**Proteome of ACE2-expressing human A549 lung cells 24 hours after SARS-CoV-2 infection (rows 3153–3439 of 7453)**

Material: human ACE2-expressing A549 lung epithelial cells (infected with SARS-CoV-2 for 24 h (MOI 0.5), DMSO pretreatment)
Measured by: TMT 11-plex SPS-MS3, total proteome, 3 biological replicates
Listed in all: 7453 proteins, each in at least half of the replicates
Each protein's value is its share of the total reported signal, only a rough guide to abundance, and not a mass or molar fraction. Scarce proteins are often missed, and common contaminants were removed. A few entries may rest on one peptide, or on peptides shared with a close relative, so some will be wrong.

3153. PDHX, Pyruvate dehydrogenase protein X component, mitochondrial [O00330] [83 ppm]
3154. EPS15, Epidermal growth factor receptor substrate 15 [P42566] [83 ppm]
3155. PDCD2L, Programmed cell death protein 2-like [Q9BRP1] [83 ppm]
3156. ACTBL2, Beta-actin-like protein 2 [Q562R1] [83 ppm]
3157. GSDMD, Gasdermin-D [P57764] [82 ppm]
3158. CAV2, Caveolin-2 [P51636] [82 ppm]
3159. PPIC, Peptidyl-prolyl cis-trans isomerase C [P45877] [82 ppm]
3160. TMEM205, Transmembrane protein 205 [Q6UW68] [82 ppm]
3161. PRKRA, Interferon-inducible double-stranded RNA-dependent protein kinase activator A [O75569] [82 ppm]
3162. EXOSC1, Exosome complex component CSL4 [Q9Y3B2] [82 ppm]
3163. TMT1B, Thiol S-methyltransferase TMT1B [Q6UX53] [82 ppm]
3164. BICD2, Protein bicaudal D homolog 2 [Q8TD16] [82 ppm]
3165. PLSCR1, Phospholipid scramblase 1 [O15162] [82 ppm]
3166. SUN1, SUN domain-containing protein 1 [O94901] [82 ppm]
3167. RCL1, RNA 3'-terminal phosphate cyclase-like protein [Q9Y2P8] [82 ppm]
3168. LPGAT1, Acyl-CoA:lysophosphatidylglycerol acyltransferase 1 [Q92604] [82 ppm]
3169. CFAP20, Cilia- and flagella-associated protein 20 [Q9Y6A4] [82 ppm]
3170. S100A3, Protein S100-A3 [P33764] [82 ppm]
3171. ATP6V1D, V-type proton ATPase subunit D [Q9Y5K8] [82 ppm]
3172. RCOR1, REST corepressor 1 [Q9UKL0] [82 ppm]
3173. FNTA, Protein farnesyltransferase/geranylgeranyltransferase type-1 subunit alpha [P49354] [82 ppm]
3174. DCAF1, DDB1- and CUL4-associated factor 1 [Q9Y4B6] [82 ppm]
3175. NAV1, Neuron navigator 1 [Q8NEY1] [82 ppm]
3176. PRIM1, DNA primase small subunit [P49642] [82 ppm]
3177. GYS1, Glycogen [starch] synthase, muscle [P13807] [81 ppm]
3178. SEC61A1, Protein transport protein Sec61 subunit alpha isoform 1 [P61619] [81 ppm]
3179. BCAS2, Pre-mRNA-splicing factor SPF27 [O75934] [81 ppm]
3180. ZFYVE26, Zinc finger FYVE domain-containing protein 26 [Q68DK2] [81 ppm]
3181. ATG7, Ubiquitin-like modifier-activating enzyme ATG7 [O95352] [81 ppm]
3182. GOSR1, Golgi SNAP receptor complex member 1 [O95249] [81 ppm]
3183. 8, ORF8 protein [P0DTC8] from Severe acute respiratory syndrome coronavirus 2 [81 ppm]
3184. SLC12A9, Solute carrier family 12 member 9 [Q9BXP2] [81 ppm]
3185. PPP1R2, Protein phosphatase inhibitor 2 [P41236] [81 ppm]
3186. CCDC88A, Girdin [Q3V6T2] [81 ppm]
3187. DPYSL4, Dihydropyrimidinase-related protein 4 [O14531] [81 ppm]
3188. JAK1, Tyrosine-protein kinase JAK1 [P23458] [81 ppm]
3189. SAP30BP, SAP30-binding protein [Q9UHR5] [81 ppm]
3190. KPNA3, Importin subunit alpha-4 [O00505] [81 ppm]
3191. MAN2A1, Alpha-mannosidase 2 [Q16706] [81 ppm]
3192. RPRD2, Regulation of nuclear pre-mRNA domain-containing protein 2 [Q5VT52] [81 ppm]
3193. NDUFS2, NADH dehydrogenase [ubiquinone] iron-sulfur protein 2, mitochondrial [O75306] [81 ppm]
3194. SNRPC, U1 small nuclear ribonucleoprotein C [P09234] [81 ppm]
3195. SMAD3, Mothers against decapentaplegic homolog 3 [P84022] [81 ppm]
3196. KANK2, KN motif and ankyrin repeat domain-containing protein 2 [Q63ZY3] [81 ppm]
3197. PUS1, Pseudouridylate synthase 1 homolog [Q9Y606] [80 ppm]
3198. PHF3, PHD finger protein 3 [Q92576] [80 ppm]
3199. NTPCR, Cancer-related nucleoside-triphosphatase [Q9BSD7] [80 ppm]
3200. C17orf75, Protein Njmu-R1 [Q9HAS0] [80 ppm]
3201. HMMR, Hyaluronan mediated motility receptor [O75330] [80 ppm]
3202. PRKAB1, 5'-AMP-activated protein kinase subunit beta-1 [Q9Y478] [80 ppm]
3203. RING1, E3 ubiquitin-protein ligase RING1 [Q06587] [80 ppm]
3204. FNBP4, Formin-binding protein 4 [Q8N3X1] [80 ppm]
3205. CCDC12, Coiled-coil domain-containing protein 12 [Q8WUD4] [80 ppm]
3206. ERCC2, General transcription and DNA repair factor IIH helicase subunit XPD [P18074] [80 ppm]
3207. NOL7, U3 small nucleolar RNA-associated protein NOL7 [Q9UMY1] [80 ppm]
3208. ABCC4, ATP-binding cassette sub-family C member 4 [O15439] [80 ppm]
3209. NELFA, Negative elongation factor A [Q9H3P2] [80 ppm]
3210. CISD1, CDGSH iron-sulfur domain-containing protein 1 [Q9NZ45] [80 ppm]
3211. SCO1, Protein SCO1 homolog, mitochondrial [O75880] [80 ppm]
3212. GTF3C5, General transcription factor 3C polypeptide 5 [Q9Y5Q8] [80 ppm]
3213. MMS19, MMS19 nucleotide excision repair protein homolog [Q96T76] [80 ppm]
3214. HACD2, Very-long-chain (3R)-3-hydroxyacyl-CoA dehydratase 2 [Q6Y1H2] [80 ppm]
3215. DCTN3, Dynactin subunit 3 [O75935] [80 ppm]
3216. AP3S1, AP-3 complex subunit sigma-1 [Q92572] [80 ppm]
3217. STK10, Serine/threonine-protein kinase 10 [O94804] [79 ppm]
3218. XRN1, 5'-3' exoribonuclease 1 [Q8IZH2] [79 ppm]
3219. RFC2, Replication factor C subunit 2 [P35250] [79 ppm]
3220. GSTZ1, Maleylacetoacetate isomerase [O43708] [79 ppm]
3221. PHACTR4, Phosphatase and actin regulator 4 [Q8IZ21] [79 ppm]
3222. COA3, Cytochrome c oxidase assembly factor 3 homolog, mitochondrial [Q9Y2R0] [79 ppm]
3223. FHIP2A, FHF complex subunit HOOK interacting protein 2A [Q5W0V3] [79 ppm]
3224. C12orf57, Protein C10 [Q99622] [79 ppm]
3225. ATP5F1D, ATP synthase F(1) complex subunit delta, mitochondrial [P30049] [79 ppm]
3226. ATP6V1H, V-type proton ATPase subunit H [Q9UI12] [79 ppm]
3227. SLC7A11, Cystine/glutamate transporter [Q9UPY5] [79 ppm]
3228. MECP2, Methyl-CpG-binding protein 2 [P51608] [79 ppm]
3229. MRPL28, Large ribosomal subunit protein bL28m [Q13084] [79 ppm]
3230. STRN, Striatin [O43815] [79 ppm]
3231. TOR1A, Torsin-1A [O14656] [79 ppm]
3232. CCPG1, Cell cycle progression protein 1 [Q9ULG6] [79 ppm]
3233. MRRF, Ribosome-recycling factor, mitochondrial [Q96E11] [79 ppm]
3234. OSMR, Oncostatin-M-specific receptor subunit beta [Q99650] [79 ppm]
3235. CHAMP1, Chromosome alignment-maintaining phosphoprotein 1 [Q96JM3] [79 ppm]
3236. PPP4R2, Serine/threonine-protein phosphatase 4 regulatory subunit 2 [Q9NY27] [79 ppm]
3237. EAPP, E2F-associated phosphoprotein [Q56P03] [79 ppm]
3238. ARMC1, Armadillo repeat-containing protein 1 [Q9NVT9] [79 ppm]
3239. KGD4, Alpha-ketoglutarate dehydrogenase component 4 [P82909] [79 ppm]
3240. OSGEP, tRNA N6-adenosine threonylcarbamoyltransferase [Q9NPF4] [78 ppm]
3241. PARP14, Protein mono-ADP-ribosyltransferase PARP14 [Q460N5] [78 ppm]
3242. UBAP1, Ubiquitin-associated protein 1 [Q9NZ09] [78 ppm]
3243. RBM34, RNA-binding protein 34 [P42696] [78 ppm]
3244. EXOC2, Exocyst complex component 2 [Q96KP1] [78 ppm]
3245. ZDHHC13, Palmitoyltransferase ZDHHC13 [Q8IUH4] [78 ppm]
3246. FAT1, Protocadherin Fat 1 [Q14517] [78 ppm]
3247. ABTB3, Ankyrin repeat- and BTB/POZ domain-containing protein 3 [A6QL63] [78 ppm]
3248. EXOSC4, Exosome complex component RRP41 [Q9NPD3] [78 ppm]
3249. ARAF, Serine/threonine-protein kinase A-Raf [P10398] [78 ppm]
3250. CGGBP1, CGG triplet repeat-binding protein 1 [Q9UFW8] [78 ppm]
3251. SMNDC1, Survival of motor neuron-related-splicing factor 30 [O75940] [78 ppm]
3252. DHX57, Putative ATP-dependent RNA helicase DHX57 [Q6P158] [78 ppm]
3253. MAPKAPK2, MAP kinase-activated protein kinase 2 [P49137] [78 ppm]
3254. TMOD1, Tropomodulin-1 [P28289] [78 ppm]
3255. NUDT15, Nucleotide triphosphate diphosphatase NUDT15 [Q9NV35] [78 ppm]
3256. STXBP1, Syntaxin-binding protein 1 [P61764] [78 ppm]
3257. ADPGK, ADP-dependent glucokinase [Q9BRR6] [78 ppm]
3258. GTPBP6, Putative GTP-binding protein 6 [O43824] [78 ppm]
3259. C19orf53, Leydig cell tumor 10 kDa protein homolog [Q9UNZ5] [78 ppm]
3260. SSU72, RNA polymerase II subunit A C-terminal domain phosphatase SSU72 [Q9NP77] [78 ppm]
3261. GLYR1, Cytokine-like nuclear factor N-PAC [Q49A26] [78 ppm]
3262. RALA, Ras-related protein Ral-A [P11233] [78 ppm]
3263. EIF2B5, Translation initiation factor eIF2B subunit epsilon [Q13144] [78 ppm]
3264. RPRD1B, Regulation of nuclear pre-mRNA domain-containing protein 1B [Q9NQG5] [78 ppm]
3265. PDE12, 2',5'-phosphodiesterase 12 [Q6L8Q7] [78 ppm]
3266. ASRGL1, Isoaspartyl peptidase/L-asparaginase [Q7L266] [78 ppm]
3267. SCRN2, Secernin-2 [Q96FV2] [77 ppm]
3268. SAMD9, Sterile alpha motif domain-containing protein 9 [Q5K651] [77 ppm]
3269. PPP2R5C, Serine/threonine-protein phosphatase 2A 56 kDa regulatory subunit gamma isoform [Q13362] [77 ppm]
3270. ZNRD2, Protein ZNRD2 [O60232] [77 ppm]
3271. CASKIN2, Caskin-2 [Q8WXE0] [77 ppm]
3272. KDM1A, Lysine-specific histone demethylase 1A [O60341] [77 ppm]
3273. FAM98B, Protein FAM98B [Q52LJ0] [77 ppm]
3274. BPGM, Bisphosphoglycerate mutase [P07738] [77 ppm]
3275. OXR1, Oxidation resistance protein 1 [Q8N573] [77 ppm]
3276. MRPL53, Large ribosomal subunit protein mL53 [Q96EL3] [77 ppm]
3277. TEX264, Testis-expressed protein 264 [Q9Y6I9] [77 ppm]
3278. DSN1, Kinetochore-associated protein DSN1 homolog [Q9H410] [77 ppm]
3279. MIOS, GATOR2 complex protein MIOS [Q9NXC5] [77 ppm]
3280. PRPSAP2, Phosphoribosyl pyrophosphate synthase-associated protein 2 [O60256] [77 ppm]
3281. AKAP8, A-kinase anchor protein 8 [O43823] [77 ppm]
3282. FAM83H, Protein FAM83H [Q6ZRV2] [77 ppm]
3283. VKORC1L1, Vitamin K epoxide reductase complex subunit 1-like protein 1 [Q8N0U8] [77 ppm]
3284. WDR33, pre-mRNA 3' end processing protein WDR33 [Q9C0J8] [77 ppm]
3285. AATF, Protein AATF [Q9NY61] [77 ppm]
3286. ERGIC3, Endoplasmic reticulum-Golgi intermediate compartment protein 3 [Q9Y282] [77 ppm]
3287. SF3B4, Splicing factor 3B subunit 4 [Q15427] [77 ppm]
3288. SMG6, Telomerase-binding protein EST1A [Q86US8] [77 ppm]
3289. DMD, Dystrophin [P11532] [77 ppm]
3290. FIBP, Acidic fibroblast growth factor intracellular-binding protein [O43427] [77 ppm]
3291. DOHH, Deoxyhypusine hydroxylase [Q9BU89] [77 ppm]
3292. LSM5, U6 snRNA-associated Sm-like protein LSm5 [Q9Y4Y9] [77 ppm]
3293. TNS1, Tensin-1 [Q9HBL0] [76 ppm]
3294. CADM1, Cell adhesion molecule 1 [Q9BY67] [76 ppm]
3295. PDZK1IP1, PDZK1-interacting protein 1 [Q13113] [76 ppm]
3296. GLE1, mRNA export factor GLE1 [Q53GS7] [76 ppm]
3297. PPIL4, Peptidyl-prolyl cis-trans isomerase-like 4 [Q8WUA2] [76 ppm]
3298. ZCCHC8, Zinc finger CCHC domain-containing protein 8 [Q6NZY4] [76 ppm]
3299. THNSL1, Threonine synthase-like 1 [Q8IYQ7] [76 ppm]
3300. PPP1R21, Protein phosphatase 1 regulatory subunit 21 [Q6ZMI0] [76 ppm]
3301. ZRANB2, Zinc finger Ran-binding domain-containing protein 2 [O95218] [76 ppm]
3302. RHOB, Rho-related GTP-binding protein RhoB [P62745] [76 ppm]
3303. POLA1, DNA polymerase alpha catalytic subunit [P09884] [76 ppm]
3304. MAST4, Microtubule-associated serine/threonine-protein kinase 4 [O15021] [76 ppm]
3305. PROCR, Endothelial protein C receptor [Q9UNN8] [76 ppm]
3306. RIOX2, Ribosomal oxygenase 2 [Q8IUF8] [76 ppm]
3307. TRIM21, E3 ubiquitin-protein ligase TRIM21 [P19474] [76 ppm]
3308. Q6ZSR9, Uncharacterized protein FLJ45252 [76 ppm]
3309. COX7A2, Cytochrome c oxidase subunit 7A2, mitochondrial [P14406] [76 ppm]
3310. GON7, EKC/KEOPS complex subunit GON7 [Q9BXV9] [76 ppm]
3311. NDUFAF7, Protein arginine methyltransferase NDUFAF7, mitochondrial [Q7L592] [76 ppm]
3312. LSM12, Protein LSM12 [Q3MHD2] [76 ppm]
3313. ORC3, Origin recognition complex subunit 3 [Q9UBD5] [76 ppm]
3314. MTX1, Metaxin-1 [Q13505] [76 ppm]
3315. PEX5, Peroxisomal targeting signal 1 receptor [P50542] [76 ppm]
3316. TPD52L1, Tumor protein D53 [Q16890] [76 ppm]
3317. DCUN1D1, DCN1-like protein 1 [Q96GG9] [76 ppm]
3318. RAB21, Ras-related protein Rab-21 [Q9UL25] [76 ppm]
3319. RRP9, U3 small nucleolar RNA-interacting protein 2 [O43818] [75 ppm]
3320. AHCYL1, S-adenosylhomocysteine hydrolase-like protein 1 [O43865] [75 ppm]
3321. DDX51, ATP-dependent RNA helicase DDX51 [Q8N8A6] [75 ppm]
3322. APOO, MICOS complex subunit MIC26 [Q9BUR5] [75 ppm]
3323. AKR1C1, Aldo-keto reductase family 1 member C1 [Q04828] [75 ppm]
3324. CAMK1D, Calcium/calmodulin-dependent protein kinase type 1D [Q8IU85] [75 ppm]
3325. HYPK, Huntingtin-interacting protein K [Q9NX55] [75 ppm]
3326. UBE2R2, Ubiquitin-conjugating enzyme E2 R2 [Q712K3] [75 ppm]
3327. MTMR12, Myotubularin-related protein 12 [Q9C0I1] [75 ppm]
3328. SUZ12, Polycomb protein SUZ12 [Q15022] [75 ppm]
3329. MRPL16, Large ribosomal subunit protein uL16m [Q9NX20] [75 ppm]
3330. GNG5, Guanine nucleotide-binding protein G(I)/G(S)/G(O) subunit gamma-5 [P63218] [75 ppm]
3331. DNAJB6, DnaJ homolog subfamily B member 6 [O75190] [75 ppm]
3332. NDUFB6, NADH dehydrogenase [ubiquinone] 1 beta subcomplex subunit 6 [O95139] [75 ppm]
3333. COPS8, COP9 signalosome complex subunit 8 [Q99627] [75 ppm]
3334. AP1G2, AP-1 complex subunit gamma-like 2 [O75843] [75 ppm]
3335. CTDP1, RNA polymerase II subunit A C-terminal domain phosphatase [Q9Y5B0] [75 ppm]
3336. RAB9A, Ras-related protein Rab-9A [P51151] [75 ppm]
3337. EXOC6B, Exocyst complex component 6B [Q9Y2D4] [75 ppm]
3338. INPPL1, Phosphatidylinositol 3,4,5-trisphosphate 5-phosphatase 2 [O15357] [75 ppm]
3339. HS1BP3, HCLS1-binding protein 3 [Q53T59] [75 ppm]
3340. CCDC86, Coiled-coil domain-containing protein 86 [Q9H6F5] [75 ppm]
3341. VPS52, Vacuolar protein sorting-associated protein 52 homolog [Q8N1B4] [75 ppm]
3342. UQCRH, Cytochrome b-c1 complex subunit 6, mitochondrial [P07919] [75 ppm]
3343. SENP3, Sentrin-specific protease 3 [Q9H4L4] [75 ppm]
3344. NPM3, Nucleoplasmin-3 [O75607] [75 ppm]
3345. ARHGEF18, Rho guanine nucleotide exchange factor 18 [Q6ZSZ5] [74 ppm]
3346. UBL4A, Ubiquitin-like protein 4A [P11441] [74 ppm]
3347. FAH, Fumarylacetoacetase [P16930] [74 ppm]
3348. PTCD1, Pentatricopeptide repeat-containing protein 1, mitochondrial [O75127] [74 ppm]
3349. TCF25, Ribosome quality control complex subunit TCF25 [Q9BQ70] [74 ppm]
3350. RHPN2, Rhophilin-2 [Q8IUC4] [74 ppm]
3351. FAM91A1, Protein FAM91A1 [Q658Y4] [74 ppm]
3352. RFK, Riboflavin kinase [Q969G6] [74 ppm]
3353. TAOK3, Serine/threonine-protein kinase TAO3 [Q9H2K8] [74 ppm]
3354. STK39, STE20/SPS1-related proline-alanine-rich protein kinase [Q9UEW8] [74 ppm]
3355. ZC2HC1A, Zinc finger C2HC domain-containing protein 1A [Q96GY0] [74 ppm]
3356. MRPS18B, Small ribosomal subunit protein mS40 [Q9Y676] [74 ppm]
3357. MSRA, Mitochondrial peptide methionine sulfoxide reductase [Q9UJ68] [74 ppm]
3358. BAG1, BAG family molecular chaperone regulator 1 [Q99933] [74 ppm]
3359. SEC24A, Protein transport protein Sec24A [O95486] [74 ppm]
3360. PLP2, Proteolipid protein 2 [Q04941] [74 ppm]
3361. PMS2, Mismatch repair endonuclease PMS2 [P54278] [74 ppm]
3362. PELO, Protein pelota homolog [Q9BRX2] [74 ppm]
3363. LZIC, Protein LZIC [Q8WZA0] [74 ppm]
3364. TERF2, Telomeric repeat-binding factor 2 [Q15554] [73 ppm]
3365. EMG1, Ribosomal RNA small subunit methyltransferase NEP1 [Q92979] [73 ppm]
3366. SYNJ2, Synaptojanin-2 [O15056] [73 ppm]
3367. NCK1, SH2/SH3 adapter protein NCK1 [P16333] [73 ppm]
3368. EPDR1, Mammalian ependymin-related protein 1 [Q9UM22] [73 ppm]
3369. MRPS12, Small ribosomal subunit protein uS12m [O15235] [73 ppm]
3370. MRPS15, Small ribosomal subunit protein uS15m [P82914] [73 ppm]
3371. SNAP23, Synaptosomal-associated protein 23 [O00161] [73 ppm]
3372. UTP18, U3 small nucleolar RNA-associated protein 18 homolog [Q9Y5J1] [73 ppm]
3373. NDUFA12, NADH dehydrogenase [ubiquinone] 1 alpha subcomplex subunit 12 [Q9UI09] [73 ppm]
3374. BCKDHB, 2-oxoisovalerate dehydrogenase subunit beta, mitochondrial [P21953] [73 ppm]
3375. ITPRIP, Inositol 1,4,5-trisphosphate receptor-interacting protein [Q8IWB1] [73 ppm]
3376. USP3, Ubiquitin carboxyl-terminal hydrolase 3 [Q9Y6I4] [73 ppm]
3377. PSMB4, Proteasome subunit beta type-4 [P28070] [73 ppm]
3378. RAB27A, Ras-related protein Rab-27A [P51159] [73 ppm]
3379. PRRC2B, Protein PRRC2B [Q5JSZ5] [73 ppm]
3380. HSBP1, Heat shock factor-binding protein 1 [O75506] [73 ppm]
3381. INTS3, Integrator complex subunit 3 [Q68E01] [73 ppm]
3382. CCDC137, Coiled-coil domain-containing protein 137 [Q6PK04] [72 ppm]
3383. TIMM13, Mitochondrial import inner membrane translocase subunit Tim13 [Q9Y5L4] [72 ppm]
3384. INPP5K, Inositol polyphosphate 5-phosphatase K [Q9BT40] [72 ppm]
3385. DCK, Deoxycytidine kinase [P27707] [72 ppm]
3386. ACADS, Short-chain specific acyl-CoA dehydrogenase, mitochondrial [P16219] [72 ppm]
3387. TASOR, Protein TASOR [Q9UK61] [72 ppm]
3388. PDRG1, p53 and DNA damage-regulated protein 1 [Q9NUG6] [72 ppm]
3389. TMSB10, Thymosin beta-10 [P63313] [72 ppm]
3390. TBC1D8B, TBC1 domain family member 8B [Q0IIM8] [72 ppm]
3391. PPP1R13L, RelA-associated inhibitor [Q8WUF5] [72 ppm]
3392. WIPF2, WAS/WASL-interacting protein family member 2 [Q8TF74] [72 ppm]
3393. NRP2, Neuropilin-2 [O60462] [72 ppm]
3394. AGPAT5, 1-acyl-sn-glycerol-3-phosphate acyltransferase epsilon [Q9NUQ2] [72 ppm]
3395. EXOSC6, Exosome complex component MTR3 [Q5RKV6] [72 ppm]
3396. TPP1, Tripeptidyl-peptidase 1 [O14773] [72 ppm]
3397. NFKBIB, NF-kappa-B inhibitor beta [Q15653] [72 ppm]
3398. C11orf68, UPF0696 protein C11orf68 [Q9H3H3] [72 ppm]
3399. VAC14, Protein VAC14 homolog [Q08AM6] [72 ppm]
3400. SMAD5, Mothers against decapentaplegic homolog 5 [Q99717] [72 ppm]
3401. EXOSC2, Exosome complex component RRP4 [Q13868] [72 ppm]
3402. DNAJC1, DnaJ homolog subfamily C member 1 [Q96KC8] [72 ppm]
3403. NDRG3, Protein NDRG3 [Q9UGV2] [72 ppm]
3404. SP100, Nuclear autoantigen Sp-100 [P23497] [72 ppm]
3405. LPCAT3, Lysophospholipid acyltransferase 5 [Q6P1A2] [71 ppm]
3406. ARFIP2, Arfaptin-2 [P53365] [71 ppm]
3407. OS9, Protein OS-9 [Q13438] [71 ppm]
3408. LGALS8, Galectin-8 [O00214] [71 ppm]
3409. APAF1, Apoptotic protease-activating factor 1 [O14727] [71 ppm]
3410. ISYNA1, Inositol-3-phosphate synthase 1 [Q9NPH2] [71 ppm]
3411. PDPR, Pyruvate dehydrogenase phosphatase regulatory subunit, mitochondrial [Q8NCN5] [71 ppm]
3412. TRIP4, Activating signal cointegrator 1 [Q15650] [71 ppm]
3413. RFTN1, Raftlin [Q14699] [71 ppm]
3414. SMARCA4, SWI/SNF-related matrix-associated actin-dependent regulator of chromatin subfamily A member 4 [P51532] [71 ppm]
3415. CDKN2AIP, CDKN2A-interacting protein [Q9NXV6] [71 ppm]
3416. CRIM1, Cysteine-rich motor neuron 1 protein [Q9NZV1] [71 ppm]
3417. GLA, Alpha-galactosidase A [P06280] [71 ppm]
3418. FGF2, Fibroblast growth factor 2 [P09038] [71 ppm]
3419. LRSAM1, E3 ubiquitin-protein ligase LRSAM1 [Q6UWE0] [71 ppm]
3420. MTCH1, Mitochondrial carrier homolog 1 [Q9NZJ7] [71 ppm]
3421. GHITM, Growth hormone-inducible transmembrane protein [Q9H3K2] [71 ppm]
3422. UTP4, U3 small nucleolar RNA-associated protein 4 homolog [Q969X6] [71 ppm]
3423. PFKFB3, 6-phosphofructo-2-kinase/fructose-2,6-bisphosphatase 3 [Q16875] [71 ppm]
3424. KNOP1, Lysine-rich nucleolar protein 1 [Q1ED39] [71 ppm]
3425. ACAA1, 3-ketoacyl-CoA thiolase, peroxisomal [P09110] [71 ppm]
3426. RNF13, E3 ubiquitin-protein ligase RNF13 [O43567] [71 ppm]
3427. ZC3H11A, Zinc finger CCCH domain-containing protein 11A [O75152] [70 ppm]
3428. MAIP1, m-AAA protease-interacting protein 1, mitochondrial [Q8WWC4] [70 ppm]
3429. TANC2, Protein TANC2 [Q9HCD6] [70 ppm]
3430. NCDN, Neurochondrin [Q9UBB6] [70 ppm]
3431. MYO9B, Unconventional myosin-IXb [Q13459] [70 ppm]
3432. QKI, KH domain-containing RNA-binding protein QKI [Q96PU8] [70 ppm]
3433. GTF3C2, General transcription factor 3C polypeptide 2 [Q8WUA4] [70 ppm]
3434. DDRGK1, DDRGK domain-containing protein 1 [Q96HY6] [70 ppm]
3435. ALDOC, Fructose-bisphosphate aldolase C [P09972] [70 ppm]
3436. NUBP1, Cytosolic Fe-S cluster assembly factor NUBP1 [P53384] [70 ppm]
3437. THOC6, THO complex subunit 6 [Q86W42] [70 ppm]
3438. MDC1, Mediator of DNA damage checkpoint protein 1 [Q14676] [70 ppm]
3439. CDH17, Cadherin-17 [Q12864] [70 ppm]